**Sus scrofa DTD1 – D-aminoacyl-tRNA deacylase**

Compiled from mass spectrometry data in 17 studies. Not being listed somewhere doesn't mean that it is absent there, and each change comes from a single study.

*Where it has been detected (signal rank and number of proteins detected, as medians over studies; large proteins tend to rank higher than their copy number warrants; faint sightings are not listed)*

• oocytes; #150 of 1700 (1 study)
• fermented sausage (Sus scrofa with Lactococcus lactis); #880 of 1900 (1 study)
• pancreas; #1800 of 6500 (2 studies, 1700 to 1900)
• IPEC-J2 cells; #1100 of 2000 (1 study)
• lung; #1400 of 2800 (2 studies, 480 to 2300)
• IPEC-J2 cells (Sus scrofa with Salmonella enterica); #1200 of 2100 (1 study)
• pituitary gland; #2400 of 6400 (1 study)
• ileum; #1800 of 3300 (1 study)
• cerebral cortex; #2300 of 4600 (1 study)
• distal colon; #2000 of 3200 (1 study)
• pancreatic ductal organoids; #3300 of 8300 (1 study)
• peripheral blood mononuclear cells; #1900 of 2800 (1 study)
• caudate nucleus; #2600 of 5100 (1 study)
• jejunum; #2400 of 3500 (1 study)
• lung; #3300 of 6100 (1 study)
• endometrium; #3400 of 5100 (1 study)
• longissimus dorsi muscle; #3500 of 5100 (1 study)
• liver; #3900 of 5600 (1 study)

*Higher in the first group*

• 240 days vs 60 days of age — backfat of Ningxiang barrow pigs — 1.3× (n=3)
• 6 months vs 0 months old, large-body Lijiang pigs — longissimus dorsi muscle of large-body Lijiang pigs — 2× (n=3)
• 6 months vs 0 months old, small-body Lijiang pigs — longissimus dorsi muscle of small-body Lijiang pigs — 1.9× (n=3)